Whsc1l1, Histone-lysine N-methyltransferase, Mus musculus

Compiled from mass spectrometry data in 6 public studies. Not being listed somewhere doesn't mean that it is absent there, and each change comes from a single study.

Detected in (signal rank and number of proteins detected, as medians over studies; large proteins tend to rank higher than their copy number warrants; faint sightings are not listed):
ML-1 cells [rank 2100 of 7100 (1 study)]
MH22a cells [rank 3500 of 6300 (1 study)]
bone marrow-derived macrophages [rank 3500 of 6100 (1 study)]
brain [rank 5100 of 7600 (1 study)]

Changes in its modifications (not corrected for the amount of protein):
S571 phosphorylation (D3Z197): 32 °C vs 37 °C, both in 350 mOsm/l medium — quiescent primary lung fibroblasts from mice, grown to confluence in culture — 1.4× higher (n=2)
S595 phosphorylation (D3Z197): pilocarpine-induced status epilepticus vs mock treatment, both 4 h after, diazepam given to both — hippocampus of adult male C57BL/6N mice — 2× higher (n=4)